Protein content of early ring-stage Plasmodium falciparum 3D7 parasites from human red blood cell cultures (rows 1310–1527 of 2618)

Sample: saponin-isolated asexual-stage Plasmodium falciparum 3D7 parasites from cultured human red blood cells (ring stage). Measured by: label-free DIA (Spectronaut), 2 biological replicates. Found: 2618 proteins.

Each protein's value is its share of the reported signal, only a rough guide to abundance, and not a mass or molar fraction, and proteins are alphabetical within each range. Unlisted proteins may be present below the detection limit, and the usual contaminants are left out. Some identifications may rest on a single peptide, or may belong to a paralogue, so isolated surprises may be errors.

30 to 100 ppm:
Gene,Protein id,Protein name,Organism
ACTG1,P63261,"Actin, cytoplasmic 2",Homo sapiens
AHCY,P23526,Adenosylhomocysteinase,Homo sapiens
ALDH9A1,P49189,4-trimethylaminobutyraldehyde dehydrogenase,Homo sapiens
ANXA5,P08758,Annexin A5,Homo sapiens
ART4,Q93070,Ecto-ADP-ribosyltransferase 4,Homo sapiens
CBR1,P16152,Carbonyl reductase [NADPH] 1,Homo sapiens
CFL1,P23528,Cofilin-1,Homo sapiens
CNP,P09543,"2',3'-cyclic-nucleotide 3'-phosphodiesterase",Homo sapiens
CPNE1,Q99829,Copine-1,Homo sapiens
CSNK2A1/CSNK2A3,P68400,Casein kinase II subunit alpha,Homo sapiens
EIF2S2,P20042,Eukaryotic translation initiation factor 2 subunit 2,Homo sapiens
ELOB,Q15370,Elongin-B,Homo sapiens
GET3,O43681,ATPase GET3,Homo sapiens
GFUS,Q13630,GDP-L-fucose synthase,Homo sapiens
GNAS,P63092,Guanine nucleotide-binding protein G(s) subunit alpha isoforms short,Homo sapiens
GNB1,P62873,Guanine nucleotide-binding protein G(I)/G(S)/G(T) subunit beta-1,Homo sapiens
HRG,P04196,Histidine-rich glycoprotein,Homo sapiens
KATNAL2,Q8IYT4,Katanin p60 ATPase-containing subunit A-like 2,Homo sapiens
KIAA1549L,Q6ZVL6,UPF0606 protein KIAA1549L,Homo sapiens
LANCL1,O43813,Glutathione S-transferase LANCL1,Homo sapiens
MSH3,P20585,DNA mismatch repair protein Msh3,Homo sapiens
MTAP,Q13126,S-methyl-5'-thioadenosine phosphorylase,Homo sapiens
NCEH1,Q6PIU2,Neutral cholesterol ester hydrolase 1,Homo sapiens
NPEPPS,P55786,Puromycin-sensitive aminopeptidase,Homo sapiens
PA2G4,Q9UQ80,Proliferation-associated protein 2G4,Homo sapiens
PF3D7_0102800,transcript=PF3D7_0102800.1,"seipin domain-containing protein, putative",Plasmodium falciparum
PF3D7_0103100,transcript=PF3D7_0103100.1,"vacuolar protein sorting-associated protein 51, putative",Plasmodium falciparum
PF3D7_0104100,transcript=PF3D7_0104100.1,"conserved Plasmodium membrane protein, unknown function",Plasmodium falciparum
PF3D7_0108700,transcript=PF3D7_0108700.1,"secreted ookinete protein, putative",Plasmodium falciparum
PF3D7_0109400,transcript=PF3D7_0109400.1,"tubulin-specific chaperone a, putative",Plasmodium falciparum
PF3D7_0113000,transcript=PF3D7_0113000.1,glutamic acid-rich protein GARP,Plasmodium falciparum
PF3D7_0114100,transcript=PF3D7_0114100.1,Pfmc-2TM Maurer's cleft two transmembrane protein,Plasmodium falciparum
PF3D7_0204100,transcript=PF3D7_0204100.1,"Sel1 repeat-containing protein, putative",Plasmodium falciparum
PF3D7_0207400,transcript=PF3D7_0207400.1,serine repeat antigen 7,Plasmodium falciparum
PF3D7_0302100,transcript=PF3D7_0302100.1,serine/threonine protein kinase,Plasmodium falciparum
PF3D7_0317200,transcript=PF3D7_0317200.1,cdc2-related protein kinase 4,Plasmodium falciparum
PF3D7_0318200,transcript=PF3D7_0318200.1,DNA-directed RNA polymerase II subunit RPB1,Plasmodium falciparum
PF3D7_0323000,transcript=PF3D7_0323000.1,"translation machinery-associated protein 7, putative",Plasmodium falciparum
PF3D7_0403200,transcript=PF3D7_0403200.1,"pre-mRNA splicing factor, putative",Plasmodium falciparum
PF3D7_0407800,transcript=PF3D7_0407800.1,"conserved Plasmodium protein, unknown function",Plasmodium falciparum
PF3D7_0418200,transcript=PF3D7_0418200.1,"eukaryotic translation initiation factor 3 subunit M, putative",Plasmodium falciparum
PF3D7_0419800,transcript=PF3D7_0419800.1,"60S ribosomal protein L7ae/L30e, putative",Plasmodium falciparum
PF3D7_0422700,transcript=PF3D7_0422700.1,"eukaryotic initiation factor 4A-III, putative",Plasmodium falciparum
PF3D7_0500900,transcript=PF3D7_0500900.1,"serine/threonine protein kinase, FIKK family",Plasmodium falciparum
PF3D7_0505500,transcript=PF3D7_0505500.1,"DNA mismatch repair protein MSH6, putative",Plasmodium falciparum
PF3D7_0517900,transcript=PF3D7_0517900.1,"zinc finger protein, putative",Plasmodium falciparum
PF3D7_0523100,transcript=PF3D7_0523100.1,"mitochondrial-processing peptidase subunit alpha, putative",Plasmodium falciparum
PF3D7_0528700,transcript=PF3D7_0528700.1,peptidyl-prolyl cis-trans isomerase,Plasmodium falciparum
PF3D7_0532300,transcript=PF3D7_0532300.1,"Plasmodium exported protein (PHISTb), unknown function",Plasmodium falciparum
PF3D7_0602200,transcript=PF3D7_0602200.1,"MYND-type zinc finger protein, putative",Plasmodium falciparum
PF3D7_0603100,transcript=PF3D7_0603100.1,"RNA-binding protein, putative",Plasmodium falciparum
PF3D7_0607600,transcript=PF3D7_0607600.1,"spindle assembly abnormal protein 6, putative",Plasmodium falciparum
PF3D7_0607700,transcript=PF3D7_0607700.1,"conserved Plasmodium protein, unknown function",Plasmodium falciparum
PF3D7_0613300,transcript=PF3D7_0613300.1,rhoptry protein ROP14,Plasmodium falciparum
PF3D7_0613700,transcript=PF3D7_0613700.1,"syntaxin-binding protein, putative",Plasmodium falciparum
PF3D7_0614300,transcript=PF3D7_0614300.1,"major facilitator superfamily-related transporter, putative",Plasmodium falciparum
PF3D7_0615400,transcript=PF3D7_0615400.1,"ribonuclease, putative",Plasmodium falciparum
PF3D7_0616200,transcript=PF3D7_0616200.1,"kinetochore protein NDC80, putative",Plasmodium falciparum
PF3D7_0621100,transcript=PF3D7_0621100.1,"conserved Plasmodium protein, unknown function",Plasmodium falciparum
PF3D7_0622200,transcript=PF3D7_0622200.1,"radical SAM protein, putative",Plasmodium falciparum
PF3D7_0625400,transcript=PF3D7_0625400.1,"conserved Plasmodium protein, unknown function",Plasmodium falciparum
PF3D7_0628100,transcript=PF3D7_0628100.1,"HECT-domain (ubiquitin-transferase), putative",Plasmodium falciparum
PF3D7_0629800,transcript=PF3D7_0629800.1,"cullin-like protein, putative",Plasmodium falciparum
PF3D7_0702400,transcript=PF3D7_0702400.1,small exported membrane protein 1,Plasmodium falciparum
PF3D7_0704800,transcript=PF3D7_0704800.1,"protein phosphatase PPM12, putative",Plasmodium falciparum
PF3D7_0709500,transcript=PF3D7_0709500.1,"conserved Plasmodium protein, unknown function",Plasmodium falciparum
PF3D7_0715800,transcript=PF3D7_0715800.1,"drug/metabolite transporter DMT1, putative",Plasmodium falciparum
PF3D7_0721400,transcript=PF3D7_0721400.1,"rhoptry protein, putative",Plasmodium falciparum
PF3D7_0726500,transcript=PF3D7_0726500.1,"ubiquitin carboxyl-terminal hydrolase, putative",Plasmodium falciparum
PF3D7_0803200,transcript=PF3D7_0803200.1,"filament assembling protein, putative",Plasmodium falciparum
PF3D7_0804800,transcript=PF3D7_0804800.1,peptidyl-prolyl cis-trans isomerase,Plasmodium falciparum
PF3D7_0815800,transcript=PF3D7_0815800.1,"vacuolar protein sorting-associated protein 9, putative",Plasmodium falciparum
PF3D7_0818500,transcript=PF3D7_0818500.1,"zinc finger protein, putative",Plasmodium falciparum
PF3D7_0826100,transcript=PF3D7_0826100.1,"HECT-like E3 ubiquitin ligase, putative",Plasmodium falciparum
PF3D7_0907000,transcript=PF3D7_0907000.1,"conserved Plasmodium protein, unknown function",Plasmodium falciparum
PF3D7_0907600,transcript=PF3D7_0907600.1,"translation initiation factor SUI1, putative",Plasmodium falciparum
PF3D7_0908000,transcript=PF3D7_0908000.1,"plasma membrane protein 1, putative",Plasmodium falciparum
PF3D7_0909600,transcript=PF3D7_0909600.1,"conserved protein, unknown function",Plasmodium falciparum
PF3D7_0913000,transcript=PF3D7_0913000.1,"conserved protein, unknown function",Plasmodium falciparum
PF3D7_0917600,transcript=PF3D7_0917600.1,"pre-mRNA-splicing factor ATP-dependent RNA helicase PRP43, putative",Plasmodium falciparum
PF3D7_0920700,transcript=PF3D7_0920700.1,"CRAL/TRIO domain-containing protein, putative",Plasmodium falciparum
PF3D7_0922700,transcript=PF3D7_0922700.1,"pre-mRNA-splicing factor 18, putative",Plasmodium falciparum
PF3D7_0924700,transcript=PF3D7_0924700.1,"splicing factor 3A subunit 3, putative",Plasmodium falciparum
PF3D7_0926400,transcript=PF3D7_0926400.1,"monocarboxylate transporter, putative",Plasmodium falciparum
PF3D7_0927600,transcript=PF3D7_0927600.1,"RNA-binding protein, putative",Plasmodium falciparum
PF3D7_0927800,transcript=PF3D7_0927800.1,"cytochrome c oxidase subunit 5B, putative",Plasmodium falciparum
PF3D7_0928600,transcript=PF3D7_0928600.1,"conserved Plasmodium protein, unknown function",Plasmodium falciparum
PF3D7_0931100,transcript=PF3D7_0931100.1,"nucleolar protein Nop52, putative",Plasmodium falciparum
PF3D7_0933000,transcript=PF3D7_0933000.1,"CSTF domain-containing protein, putative",Plasmodium falciparum
PF3D7_0936300,transcript=PF3D7_0936300.1,ring-exported protein 3,Plasmodium falciparum
PF3D7_1004200,transcript=PF3D7_1004200.1,"WD repeat-containing protein, putative",Plasmodium falciparum
PF3D7_1007700,transcript=PF3D7_1007700.1,AP2 domain transcription factor AP2-I,Plasmodium falciparum
PF3D7_1019900,transcript=PF3D7_1019900.1,autophagy-related protein 8,Plasmodium falciparum
PF3D7_1022500,transcript=PF3D7_1022500.1,"citrate synthase, mitochondrial, putative",Plasmodium falciparum
PF3D7_1022700,transcript=PF3D7_1022700.1,"phospholipid scramblase, putative",Plasmodium falciparum
PF3D7_1024800,transcript=PF3D7_1024800.1,exported protein 3,Plasmodium falciparum
PF3D7_1035700,transcript=PF3D7_1035700.1,duffy binding-like merozoite surface protein,Plasmodium falciparum
PF3D7_1037100,transcript=PF3D7_1037100.1,pyruvate kinase 2,Plasmodium falciparum
PF3D7_1110500,transcript=PF3D7_1110500.1,"vacuolar protein sorting-associated protein 35, putative",Plasmodium falciparum
PF3D7_1110700,transcript=PF3D7_1110700.1,"actin-like protein, putative",Plasmodium falciparum
PF3D7_1111100,transcript=PF3D7_1111100.1,"replication factor C subunit 5, putative",Plasmodium falciparum
PF3D7_1111500,transcript=PF3D7_1111500.1,"acylphosphatase, putative",Plasmodium falciparum
PF3D7_1116100,transcript=PF3D7_1116100.1,"serine esterase, putative",Plasmodium falciparum
PF3D7_1119400,transcript=PF3D7_1119400.1,"ubiquitin-protein ligase, putative",Plasmodium falciparum
PF3D7_1122100,transcript=PF3D7_1122100.1,"GPI transamidase component GPI16, putative",Plasmodium falciparum
PF3D7_1123800,transcript=PF3D7_1123800.1,"structural maintenance of chromosomes protein 5, putative",Plasmodium falciparum
PF3D7_1136200,transcript=PF3D7_1136200.1,"conserved Plasmodium protein, unknown function",Plasmodium falciparum
PF3D7_1139900,transcript=PF3D7_1139900.1,"ER membrane protein complex subunit 8, putative",Plasmodium falciparum
PF3D7_1141300,transcript=PF3D7_1141300.1,"conserved protein, unknown function",Plasmodium falciparum
PF3D7_1143300,transcript=PF3D7_1143300.1,"DNA-directed RNA polymerases I and III subunit RPAC1, putative",Plasmodium falciparum
PF3D7_1205500,transcript=PF3D7_1205500.1,"zinc finger protein, putative",Plasmodium falciparum
PF3D7_1207000,transcript=PF3D7_1207000.1,"conserved Plasmodium protein, unknown function",Plasmodium falciparum
PF3D7_1208600,transcript=PF3D7_1208600.1,"mitochondrial import inner membrane translocase subunit TIM10, putative",Plasmodium falciparum
PF3D7_1212900,transcript=PF3D7_1212900.1,"bromodomain protein 2, putative",Plasmodium falciparum
PF3D7_1215300,transcript=PF3D7_1215300.1,10 kDa chaperonin,Plasmodium falciparum
PF3D7_1216300,transcript=PF3D7_1216300.1,signal recognition particle subunit SRP19,Plasmodium falciparum
PF3D7_1218200,transcript=PF3D7_1218200.1,"conserved Plasmodium protein, unknown function",Plasmodium falciparum
PF3D7_1222100,transcript=PF3D7_1222100.1,"conserved Plasmodium protein, unknown function",Plasmodium falciparum
PF3D7_1223400,transcript=PF3D7_1223400.1,"phospholipid-transporting ATPase, putative",Plasmodium falciparum
PF3D7_1226900,transcript=PF3D7_1226900.1,parasitophorous vacuolar protein 2,Plasmodium falciparum
PF3D7_1231800,transcript=PF3D7_1231800.1,"asparagine-rich protein, putative",Plasmodium falciparum
PF3D7_1234500,transcript=PF3D7_1234500.1,"conserved Plasmodium protein, unknown function",Plasmodium falciparum
PF3D7_1237400,transcript=PF3D7_1237400.1,"hydrolase, putative",Plasmodium falciparum
PF3D7_1238600,transcript=PF3D7_1238600.1,sphingomyelin phosphodiesterase,Plasmodium falciparum
PF3D7_1244800,transcript=PF3D7_1244800.1,"translation machinery-associated protein 46, putative",Plasmodium falciparum
PF3D7_1245800,transcript=PF3D7_1245800.1,"epsin-like protein, putative",Plasmodium falciparum
PF3D7_1246300,transcript=PF3D7_1246300.1,"clathrin adaptor domain-containing protein, putative",Plasmodium falciparum
PF3D7_1301600,transcript=PF3D7_1301600.1,erythrocyte binding antigen-140,Plasmodium falciparum
PF3D7_1303000,transcript=PF3D7_1303000.1,"ATP synthase-associated protein, putative",Plasmodium falciparum
PF3D7_1303400,transcript=PF3D7_1303400.1,"LisH domain-containing protein, putative",Plasmodium falciparum
PF3D7_1304000,transcript=PF3D7_1304000.1,"condensin complex subunit 2, putative",Plasmodium falciparum
PF3D7_1311300,transcript=PF3D7_1311300.1,"ATP synthase subunit gamma, mitochondrial",Plasmodium falciparum
PF3D7_1311400,transcript=PF3D7_1311400.1,AP-1 complex subunit mu-1,Plasmodium falciparum
PF3D7_1314700,transcript=PF3D7_1314700.1,"pinin/SDK/MemA domain-containing protein, putative",Plasmodium falciparum
PF3D7_1315900,transcript=PF3D7_1315900.1,"exportin-T, putative",Plasmodium falciparum
PF3D7_1321700,transcript=PF3D7_1321700.1,splicing factor 1,Plasmodium falciparum
PF3D7_1323400,transcript=PF3D7_1323400.1,60S ribosomal protein L23,Plasmodium falciparum
PF3D7_1324800,transcript=PF3D7_1324800.1,dihydrofolate synthase/folylpolyglutamate synthase,Plasmodium falciparum
PF3D7_1328500,transcript=PF3D7_1328500.1,"alpha/beta-hydrolase, putative",Plasmodium falciparum
PF3D7_1333800,transcript=PF3D7_1333800.1,"Voldacs domain-containing protein, putative",Plasmodium falciparum
PF3D7_1335400,transcript=PF3D7_1335400.1,reticulocyte binding protein 2 homologue a,Plasmodium falciparum
PF3D7_1336800,transcript=PF3D7_1336800.1,"nuclear movement protein, putative",Plasmodium falciparum
PF3D7_1342800,transcript=PF3D7_1342800.1,phosphoenolpyruvate carboxykinase,Plasmodium falciparum
PF3D7_1343900,transcript=PF3D7_1343900.1,"U4/U6 small nuclear ribonucleoprotein PRP4, putative",Plasmodium falciparum
PF3D7_1344900,transcript=PF3D7_1344900.1,"conserved Plasmodium protein, unknown function",Plasmodium falciparum
PF3D7_1345800,transcript=PF3D7_1345800.1,"conserved Plasmodium protein, unknown function",Plasmodium falciparum
PF3D7_1345900,transcript=PF3D7_1345900.1,"kinetochore protein SPC25, putative",Plasmodium falciparum
PF3D7_1346600,transcript=PF3D7_1346600.1,"conserved protein, unknown function",Plasmodium falciparum
PF3D7_1349800,transcript=PF3D7_1349800.1,"GPN-loop GTPase, putative",Plasmodium falciparum
PF3D7_1354900,transcript=PF3D7_1354900.1,"conserved Plasmodium protein, unknown function",Plasmodium falciparum
PF3D7_1356800,transcript=PF3D7_1356800.1,"serine/threonine protein kinase, putative",Plasmodium falciparum
PF3D7_1358900,transcript=PF3D7_1358900.1,"GTP-binding protein, putative",Plasmodium falciparum
PF3D7_1364400,transcript=PF3D7_1364400.1,"conserved Plasmodium protein, unknown function",Plasmodium falciparum
PF3D7_1366800,transcript=PF3D7_1366800.1,"phosphatidylserine synthase, putative",Plasmodium falciparum
PF3D7_1404100,transcript=PF3D7_1404100.1,"cytochrome c, putative",Plasmodium falciparum
PF3D7_1405800,transcript=PF3D7_1405800.1,"ribosome biogenesis protein BOP1, putative",Plasmodium falciparum
PF3D7_1409400,transcript=PF3D7_1409400.1,"conserved protein, unknown function",Plasmodium falciparum
PF3D7_1409600,transcript=PF3D7_1409600.1,"conserved Plasmodium protein, unknown function",Plasmodium falciparum
PF3D7_1421900,transcript=PF3D7_1421900.1,"copper transporter, putative",Plasmodium falciparum
PF3D7_1422200,transcript=PF3D7_1422200.1,"conserved Plasmodium protein, unknown function",Plasmodium falciparum
PF3D7_1423300,transcript=PF3D7_1423300.1,serine/threonine protein phosphatase 7,Plasmodium falciparum
PF3D7_1425900,transcript=PF3D7_1425900.1,"conserved Plasmodium protein, unknown function",Plasmodium falciparum
PF3D7_1426200,transcript=PF3D7_1426200.1,protein arginine N-methyltransferase 1,Plasmodium falciparum
PF3D7_1431600,transcript=PF3D7_1431600.1,succinyl-CoA ligase,Plasmodium falciparum
PF3D7_1434100,transcript=PF3D7_1434100.1,"queuine tRNA-ribosyltransferase, putative",Plasmodium falciparum
PF3D7_1437700,transcript=PF3D7_1437700.1,"succinyl-CoA ligase, putative",Plasmodium falciparum
PF3D7_1442900,transcript=PF3D7_1442900.1,"protein transport protein SEC7, putative",Plasmodium falciparum
PF3D7_1443300,transcript=PF3D7_1443300.1,"U6 snRNA-associated Sm-like protein LSm5, putative",Plasmodium falciparum
PF3D7_1443400,transcript=PF3D7_1443400.1,WD repeat-containing protein,Plasmodium falciparum
PF3D7_1458300,transcript=PF3D7_1458300.1,"conserved Plasmodium protein, unknown function",Plasmodium falciparum
PF3D7_1472600,transcript=PF3D7_1472600.1,protein disulfide-isomerase,Plasmodium falciparum
PF3D7_1473100,transcript=PF3D7_1473100.1,"GTPase-activating protein, putative",Plasmodium falciparum
PFAS,O15067,Phosphoribosylformylglycinamidine synthase,Homo sapiens
PGD,P52209,"6-phosphogluconate dehydrogenase, decarboxylating",Homo sapiens
PRDX1,Q06830,Peroxiredoxin-1,Homo sapiens
PSMD14,O00487,26S proteasome non-ATPase regulatory subunit 14,Homo sapiens
PSMD6,Q15008,26S proteasome non-ATPase regulatory subunit 6,Homo sapiens
RAB18,Q9NP72,Ras-related protein Rab-18,Homo sapiens
RIC8A,Q9NPQ8,Chaperone Ric-8A,Homo sapiens
RPL13A,P40429,Large ribosomal subunit protein uL13,Homo sapiens
RPL18,Q07020,Large ribosomal subunit protein eL18,Homo sapiens
RPS4X,P62701,"Small ribosomal subunit protein eS4, X isoform",Homo sapiens
RPSA,P08865,Small ribosomal subunit protein uS2,Homo sapiens
RUVBL1,Q9Y265,RuvB-like 1,Homo sapiens
SELENOO,Q9BVL4,"Protein adenylyltransferase SelO, mitochondrial",Homo sapiens
SH3BGRL,O75368,Adapter SH3BGRL,Homo sapiens
SLC16A1,P53985,Monocarboxylate transporter 1,Homo sapiens
TANGO2,Q6ICL3,Transport and Golgi organization protein 2 homolog,Homo sapiens
TBC1D24,Q9ULP9,TBC1 domain family member 24,Homo sapiens
TNPO1,Q92973,Transportin-1,Homo sapiens
TTLL12,Q14166,Tubulin--tyrosine ligase-like protein 12,Homo sapiens
TXN,P10599,Thioredoxin,Homo sapiens
USP9X,Q93008,Ubiquitin carboxyl-terminal hydrolase 9X,Homo sapiens
VAMP2/VAMP3,P63027,Vesicle-associated membrane protein 2,Homo sapiens
YOD1,Q5VVQ6,Ubiquitin thioesterase OTU1,Homo sapiens

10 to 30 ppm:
Gene name,Protein id,Name,Matched species
FDPS,P14324,Farnesyl pyrophosphate synthase,Homo sapiens
PCBP2,Q15366,Poly(rC)-binding protein 2,Homo sapiens
PF3D7_0512200,transcript=PF3D7_0512200.1,glutathione synthetase,Plasmodium falciparum
PF3D7_0528800,transcript=PF3D7_0528800.1,"nucleolar preribosomal GTPase, putative",Plasmodium falciparum
PF3D7_0610200,transcript=PF3D7_0610200.1,"RNA-binding protein 25, putative",Plasmodium falciparum
PF3D7_0612900,transcript=PF3D7_0612900.1,"nucleolar GTP-binding protein 1, putative",Plasmodium falciparum
PF3D7_0613800,transcript=PF3D7_0613800.1,"AP2 domain transcription factor, putative",Plasmodium falciparum
PF3D7_0617100,transcript=PF3D7_0617100.1,"AP-2 complex subunit alpha, putative",Plasmodium falciparum
PF3D7_0623600,transcript=PF3D7_0623600.1,"transcription or splicing factor-like protein, putative",Plasmodium falciparum
PF3D7_0919700,transcript=PF3D7_0919700.1,"pyridoxal phosphate homeostasis protein, putative",Plasmodium falciparum
PF3D7_1026000,transcript=PF3D7_1026000.1,"conserved Plasmodium protein, unknown function",Plasmodium falciparum
PF3D7_1104100,transcript=PF3D7_1104100.1,"syntaxin, Qa-SNARE family",Plasmodium falciparum
PF3D7_1128000,transcript=PF3D7_1128000.1,"conserved Plasmodium protein, unknown function",Plasmodium falciparum
PF3D7_1130500,transcript=PF3D7_1130500.1,"conserved oligomeric Golgi complex subunit 2, putative",Plasmodium falciparum
PF3D7_1202100,transcript=PF3D7_1202100.1,"SRAP domain-containing protein, putative",Plasmodium falciparum
PF3D7_1208300,transcript=PF3D7_1208300.1,"acyl carrier protein, mitochondrial, putative",Plasmodium falciparum
PF3D7_1218000,transcript=PF3D7_1218000.1,thrombospondin-related apical membrane protein,Plasmodium falciparum
PF3D7_1227700,transcript=PF3D7_1227700.1,"conserved Plasmodium protein, unknown function",Plasmodium falciparum
PF3D7_1238500,transcript=PF3D7_1238500.1,"conserved Plasmodium protein, unknown function",Plasmodium falciparum
PF3D7_1307200,transcript=PF3D7_1307200.1,"DnaJ protein, putative",Plasmodium falciparum
PF3D7_1410300,transcript=PF3D7_1410300.1,"WD repeat-containing protein, putative",Plasmodium falciparum
RAB5C,P51148,Ras-related protein Rab-5C,Homo sapiens
RANGAP1,P46060,Ran GTPase-activating protein 1,Homo sapiens